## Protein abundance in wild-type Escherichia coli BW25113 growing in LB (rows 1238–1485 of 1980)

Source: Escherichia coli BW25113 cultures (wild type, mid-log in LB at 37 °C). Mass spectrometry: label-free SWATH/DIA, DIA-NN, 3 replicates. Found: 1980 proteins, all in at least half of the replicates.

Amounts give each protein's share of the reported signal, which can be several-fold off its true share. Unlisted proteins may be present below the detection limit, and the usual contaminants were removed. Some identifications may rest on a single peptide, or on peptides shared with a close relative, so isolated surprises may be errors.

yagF (D-xylonate dehydratase YagF): 39 ppm; uxaC (Uronate isomerase): 39 ppm; fetA (Probable iron export ATP-binding protein FetA): 39 ppm; ppx (Exopolyphosphatase): 39 ppm; yhdE (dTTP/UTP pyrophosphatase): 39 ppm; insH21/insH1/insH2/… (Transposase InsH for insertion sequence element IS5U): 39 ppm; ybiV (Sugar phosphatase YbiV): 39 ppm; clpS (ATP-dependent Clp protease adapter protein ClpS): 38 ppm; lgt (Phosphatidylglycerol--prolipoprotein diacylglyceryl transferase): 38 ppm; gcvR (Glycine cleavage system transcriptional repressor): 38 ppm; tatB (Sec-independent protein translocase protein TatB): 38 ppm; rluF (Dual-specificity RNA pseudouridine synthase RluF): 38 ppm; dmsA (Dimethyl sulfoxide reductase DmsA): 38 ppm; gadC (Glutamate/gamma-aminobutyrate antiporter): 38 ppm; pstS (Phosphate-binding protein PstS): 38 ppm; yqaB (Fructose-1-phosphate phosphatase YqaB): 38 ppm; ade (Adenine deaminase): 38 ppm; pdhR (Pyruvate dehydrogenase complex repressor): 38 ppm; coaD (Phosphopantetheine adenylyltransferase): 38 ppm.
nagZ (Beta-hexosaminidase): 38 ppm; ydcL (Uncharacterized lipoprotein YdcL): 38 ppm; modE (DNA-binding transcriptional dual regulator ModE): 38 ppm; baeR (Transcriptional regulatory protein BaeR): 38 ppm; ybhL (Inner membrane protein YbhL): 38 ppm; yqjH (NADPH-dependent ferric-chelate reductase): 38 ppm; tyrA (T-protein): 37 ppm; nuoK (NADH-quinone oxidoreductase subunit K): 37 ppm; dnaX (DNA polymerase III subunit tau): 37 ppm; ratB (UPF0125 protein RatB): 37 ppm; thiB (Thiamine-binding periplasmic protein): 37 ppm; yaeP (UPF0253 protein YaeP): 37 ppm; acrF/acrB (Multidrug export protein AcrF): 37 ppm; rlhA (23S rRNA 5-hydroxycytidine C2501 synthase): 37 ppm; copA (Copper-exporting P-type ATPase): 37 ppm; rnhB (Ribonuclease HII): 36 ppm; nudE (ADP compounds hydrolase NudE): 36 ppm; yfeY (Uncharacterized protein YfeY): 36 ppm; panD (Aspartate 1-decarboxylase): 36 ppm.
dxr (1-deoxy-D-xylulose 5-phosphate reductoisomerase): 36 ppm; mrcB (Penicillin-binding protein 1B): 36 ppm; yeaC (Uncharacterized protein YeaC): 36 ppm; lplA (Lipoate-protein ligase A): 36 ppm; aroA (3-phosphoshikimate 1-carboxyvinyltransferase): 36 ppm; cysJ (Sulfite reductase [NADPH] flavoprotein alpha-component): 36 ppm; slmA (Nucleoid occlusion factor SlmA): 36 ppm; rnpA (Ribonuclease P protein component): 36 ppm; ygdI (Uncharacterized lipoprotein YgdI): 36 ppm; rsxC (Ion-translocating oxidoreductase complex subunit C): 35 ppm; hisF (Imidazole glycerol phosphate synthase subunit HisF): 35 ppm; avtA (Valine--pyruvate aminotransferase): 35 ppm; ybhG (UPF0194 membrane protein YbhG): 35 ppm; rnd (Ribonuclease D): 35 ppm; metI (D-methionine transport system permease protein MetI): 35 ppm; yhaJ (Probable HTH-type transcriptional regulator YhaJ): 35 ppm; ftsK (DNA translocase FtsK): 35 ppm; ampH (D-alanyl-D-alanine-carboxypeptidase/endopeptidase AmpH): 35 ppm; trpB (Tryptophan synthase beta chain): 35 ppm.
narX (Nitrate/nitrite sensor protein NarX): 35 ppm; ubiF (3-demethoxyubiquinol 3-hydroxylase): 35 ppm; cydC (Glutathione/L-cysteine transport system ATP-binding/permease protein CydC): 35 ppm; ubiI (2-octaprenylphenol hydroxylase): 35 ppm; amiB (N-acetylmuramoyl-L-alanine amidase AmiB): 34 ppm, seen in 2 of 3; rsmI (Ribosomal RNA small subunit methyltransferase I): 34 ppm; selB (Selenocysteine-specific elongation factor): 34 ppm; malT (HTH-type transcriptional regulator MalT): 34 ppm; insC1/insC2/insC3/… (Transposase InsC for insertion element IS2A): 34 ppm; aroC (Chorismate synthase): 34 ppm; emtA (Endo-type membrane-bound lytic murein transglycosylase A): 34 ppm; csqR (HTH-type transcriptional repressor CsqR): 33 ppm; gdhA (NADP-specific glutamate dehydrogenase): 33 ppm; greB (Transcription elongation factor GreB): 33 ppm; grxA (Glutaredoxin 1): 33 ppm; yigI (Medium/long-chain acyl-CoA thioesterase YigI): 33 ppm; ybdG (Mechanosensing system component YbdG): 33 ppm; tamA (Translocation and assembly module subunit TamA): 33 ppm; waaA (3-deoxy-D-manno-octulosonic acid transferase): 33 ppm.
gloB (Hydroxyacylglutathione hydrolase GloB): 33 ppm; betB (Betaine aldehyde dehydrogenase): 33 ppm; miaA (tRNA dimethylallyltransferase): 33 ppm; lasT (Uncharacterized tRNA/rRNA methyltransferase LasT): 33 ppm; glcB (Malate synthase G): 33 ppm; yigL (Pyridoxal phosphate phosphatase YigL): 33 ppm; yagE (Putative 2-dehydro-3-deoxy-D-gluconate aldolase YagE): 33 ppm; glsA2 (Glutaminase 2): 33 ppm; tcdA (tRNA threonylcarbamoyladenosine dehydratase): 32 ppm; gabT (4-aminobutyrate aminotransferase GabT): 32 ppm; modA (Molybdate-binding protein ModA): 32 ppm; corC (Magnesium and cobalt efflux protein CorC): 32 ppm; dauA (C4-dicarboxylic acid transporter DauA): 32 ppm; ycbZ (Putative Lon protease homolog): 32 ppm; folB (Dihydroneopterin aldolase): 32 ppm; ydjY (Uncharacterized protein YdjY): 32 ppm; dacB (D-alanyl-D-alanine carboxypeptidase DacB): 32 ppm; ispD (2-C-methyl-D-erythritol 4-phosphate cytidylyltransferase): 32 ppm; nudJ (Phosphatase NudJ): 32 ppm.
yehS (Uncharacterized protein YehS): 32 ppm; ubiB (Probable protein kinase UbiB): 31 ppm; aas (Bifunctional protein Aas): 31 ppm; rof (Protein rof): 31 ppm; ampD (1,6-anhydro-N-acetylmuramyl-L-alanine amidase AmpD): 31 ppm; yjbR (Uncharacterized protein YjbR): 31 ppm; curA (NADPH-dependent curcumin reductase): 31 ppm; rfaH (Transcription antitermination protein RfaH): 31 ppm; lldP (L-lactate permease): 31 ppm; ivy (Inhibitor of vertebrate lysozyme): 31 ppm; aroL (Shikimate kinase 2): 31 ppm; nth (Endonuclease III): 31 ppm; gntR (HTH-type transcriptional regulator GntR): 31 ppm; tdcB (L-threonine dehydratase catabolic TdcB): 30 ppm; lpxB (Lipid-A-disaccharide synthase): 30 ppm; uvrY (Response regulator UvrY): 30 ppm; yiiM (Protein YiiM): 30 ppm; mlc (DNA-binding transcriptional repressor Mlc): 30 ppm; ftsL (Cell division protein FtsL): 30 ppm.
apaH (Bis(5'-nucleosyl)-tetraphosphatase [symmetrical]): 30 ppm; yfaZ (Outer membrane protein YfaZ): 30 ppm; djlA (Co-chaperone protein DjlA): 30 ppm; ftsQ (Cell division protein FtsQ): 30 ppm; ubiJ (Ubiquinone biosynthesis accessory factor UbiJ): 30 ppm, seen in 2 of 3; trkA (Trk system potassium uptake protein TrkA): 30 ppm; fpr (Flavodoxin/ferredoxin--NADP reductase): 30 ppm; pncA (Nicotinamidase): 30 ppm; truA (tRNA pseudouridine synthase A): 30 ppm; yjiM (Putative dehydratase subunit YjiM): 30 ppm; hisH (Imidazole glycerol phosphate synthase subunit HisH): 29 ppm; ydcF (Protein YdcF): 29 ppm; matP (Macrodomain Ter protein): 29 ppm; rsxG (Ion-translocating oxidoreductase complex subunit G): 29 ppm; exuR (Exu regulon transcriptional regulator): 29 ppm; argP (HTH-type transcriptional regulator ArgP): 29 ppm; yfiH (Purine nucleoside phosphorylase YfiH): 29 ppm; yobH (Uncharacterized protein YobH): 29 ppm; yrfG (GMP/IMP nucleotidase YrfG): 29 ppm.
ygaM (Uncharacterized protein YgaM): 29 ppm; dkgA (Methylglyoxal reductase DkgA): 29 ppm; cydD (Glutathione/L-cysteine transport system ATP-binding/permease protein CydD): 29 ppm; recJ (Single-stranded-DNA-specific exonuclease RecJ): 29 ppm; ispU (Ditrans,polycis-undecaprenyl-diphosphate synthase ((2E,6E)-farnesyl-diphosphate specific)): 29 ppm; gppA (Guanosine-5'-triphosphate,3'-diphosphate pyrophosphatase): 29 ppm; cutC (PF03932 family protein CutC): 29 ppm; lptF (Lipopolysaccharide export system permease protein LptF): 29 ppm; mug (G/U mismatch-specific DNA glycosylase): 29 ppm; cbpA (Curved DNA-binding protein): 28 ppm; yecM (Protein YecM): 28 ppm; lptG (Lipopolysaccharide export system permease protein LptG): 28 ppm; putP (Sodium/proline symporter): 28 ppm; yaeQ (Uncharacterized protein YaeQ): 28 ppm; glgP (Glycogen phosphorylase): 28 ppm; ybjS (Uncharacterized protein YbjS): 28 ppm; kch (Voltage-gated potassium channel Kch): 28 ppm; ubiT (Ubiquinone biosynthesis accessory factor UbiT): 28 ppm; slyX (Protein SlyX): 28 ppm.
glnG (DNA-binding transcriptional regulator NtrC): 28 ppm; ispE (4-diphosphocytidyl-2-C-methyl-D-erythritol kinase): 28 ppm; mrdA (Peptidoglycan D,D-transpeptidase MrdA): 28 ppm; rcsD (Phosphotransferase RcsD): 28 ppm; menD (2-succinyl-5-enolpyruvyl-6-hydroxy-3-cyclohexene-1-carboxylate synthase): 27 ppm; tusA (Sulfur carrier protein TusA): 27 ppm; qorA (Quinone oxidoreductase 1): 27 ppm; xerC (Tyrosine recombinase XerC): 27 ppm; speC (Constitutive ornithine decarboxylase): 27 ppm; ycgM (Oxaloacetate tautomerase YcgM): 27 ppm; moeB (Molybdopterin-synthase adenylyltransferase): 27 ppm; ytfJ (Uncharacterized protein YtfJ): 27 ppm; ppk (Polyphosphate kinase): 27 ppm; phoU (Phosphate-specific transport system accessory protein PhoU): 27 ppm; zapE (Cell division protein ZapE): 27 ppm; ydcH (Uncharacterized protein YdcH): 27 ppm; yqhA (UPF0114 protein YqhA): 27 ppm; yafC (Uncharacterized HTH-type transcriptional regulator YafC): 27 ppm; yqeG (Inner membrane transport protein YqeG): 27 ppm.
cpxA (Sensor histidine kinase CpxA): 27 ppm; sra (Stationary-phase-induced ribosome-associated protein): 27 ppm; ilvA (L-threonine dehydratase biosynthetic IlvA): 27 ppm; feoA (Fe(2+) transport protein A): 26 ppm; dmsD (Tat proofreading chaperone DmsD): 26 ppm; dmsB (Anaerobic dimethyl sulfoxide reductase chain B): 26 ppm; uvrB (UvrABC system protein B): 26 ppm; waaC (Lipopolysaccharide heptosyltransferase 1): 26 ppm; pgsA (CDP-diacylglycerol--glycerol-3-phosphate 3-phosphatidyltransferase): 26 ppm; fimC (Chaperone protein FimC): 26 ppm; hfq (RNA-binding protein Hfq): 26 ppm; allE ((S)-ureidoglycine aminohydrolase): 26 ppm; frmR (Transcriptional repressor FrmR): 26 ppm; mdoD (Glucans biosynthesis protein D): 25 ppm; dsbD (Thiol:disulfide interchange protein DsbD): 25 ppm; cmoM (tRNA 5-carboxymethoxyuridine methyltransferase): 25 ppm; pxpB (5-oxoprolinase subunit B): 25 ppm; cdh (CDP-diacylglycerol pyrophosphatase): 25 ppm; mcrB (Type IV methyl-directed restriction enzyme EcoKMcrB subunit): 25 ppm.
rep (ATP-dependent DNA helicase Rep): 25 ppm; glpG (Rhomboid protease GlpG): 25 ppm; lolC (Lipoprotein-releasing system transmembrane protein LolC): 25 ppm; qorB (Quinone oxidoreductase 2): 25 ppm; napB (Periplasmic nitrate reductase, electron transfer subunit): 25 ppm; tktB (Transketolase 2): 25 ppm; ubiH (2-octaprenyl-6-methoxyphenol hydroxylase): 25 ppm; ybjI (5-amino-6-(5-phospho-D-ribitylamino)uracil phosphatase YbjI): 25 ppm; slp (Outer membrane protein Slp): 24 ppm; hsdS (Type I restriction enzyme EcoKI specificity subunit): 24 ppm; yjgM (Uncharacterized N-acetyltransferase YjgM): 24 ppm; aroF (Phospho-2-dehydro-3-deoxyheptonate aldolase, Tyr-sensitive): 24 ppm; argT (Lysine/arginine/ornithine-binding periplasmic protein): 24 ppm; oppC (Oligopeptide transport system permease protein OppC): 24 ppm; mlaE (Intermembrane phospholipid transport system permease protein MlaE): 24 ppm; ypeA (Acetyltransferase YpeA): 24 ppm; degS (Serine endoprotease DegS): 24 ppm; ybgC (Acyl-CoA thioester hydrolase YbgC): 24 ppm; dtpB (Dipeptide and tripeptide permease B): 24 ppm, seen in 2 of 3.
uppP (Undecaprenyl-diphosphatase): 24 ppm; hslJ (Heat shock protein HslJ): 24 ppm; ubiU (Ubiquinone biosynthesis protein UbiU): 24 ppm; nmpC (Putative outer membrane porin protein NmpC): 24 ppm; fxsA (UPF0716 protein FxsA): 24 ppm; agaR (Putative aga operon transcriptional repressor): 23 ppm; gstA (Glutathione S-transferase GstA): 23 ppm; yrbL (Uncharacterized protein YrbL): 23 ppm; purT (Formate-dependent phosphoribosylglycinamide formyltransferase): 23 ppm; ydiJ (D-2-hydroxyglutarate dehydrogenase): 23 ppm; nadR (Trifunctional NAD biosynthesis/regulator protein NadR): 23 ppm; chbB (PTS system N,N'-diacetylchitobiose-specific EIIB component): 23 ppm; lnt (Apolipoprotein N-acyltransferase): 23 ppm; pbpG (D-alanyl-D-alanine endopeptidase): 23 ppm; elaA (Protein ElaA): 23 ppm; lapB (Lipopolysaccharide assembly protein B): 23 ppm; ygbI (Uncharacterized HTH-type transcriptional regulator YgbI): 23 ppm; dsbB (Disulfide bond formation protein B): 23 ppm; gntK (Thermoresistant gluconokinase): 23 ppm.
ubiC (Chorismate pyruvate-lyase): 23 ppm; yeiQ/uxuB/ydfI (Uncharacterized oxidoreductase YeiQ): 23 ppm; argE (Acetylornithine deacetylase): 23 ppm; birA (Bifunctional ligase/repressor BirA): 23 ppm; mntR (Transcriptional regulator MntR): 23 ppm; ftsX (Cell division protein FtsX): 23 ppm; rlmA (23S rRNA (guanine(745)-N(1))-methyltransferase): 23 ppm; ycgN (UPF0260 protein YcgN): 23 ppm; ptrA (Protease 3): 23 ppm; ycjX (Ras-like GTPase YcjX): 23 ppm; alsB (D-allose-binding periplasmic protein): 23 ppm; nudF (ADP-ribose pyrophosphatase): 23 ppm; preA (NAD-dependent dihydropyrimidine dehydrogenase subunit PreA): 22 ppm; yeaY (Uncharacterized lipoprotein YeaY): 22 ppm; glgB (1,4-alpha-glucan branching enzyme GlgB): 22 ppm; edd (Phosphogluconate dehydratase): 22 ppm; fadD (Long-chain-fatty-acid--CoA ligase): 22 ppm; spy (Periplasmic chaperone Spy): 22 ppm; nupG (Nucleoside permease NupG): 22 ppm.
ruvB (Holliday junction branch migration complex subunit RuvB): 22 ppm.